REPS1 – RALBP1 associated Eps domain containing 1 in Bos taurus

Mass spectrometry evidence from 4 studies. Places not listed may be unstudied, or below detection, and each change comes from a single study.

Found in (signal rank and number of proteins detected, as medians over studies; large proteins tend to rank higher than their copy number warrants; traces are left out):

testis | no. 1100 of 4400 (1 study)
arcuate nucleus | no. 1600 of 4300 (1 study)
kidney | no. 2500 of 5200 (1 study)
anterior pituitary | no. 2200 of 3800 (1 study)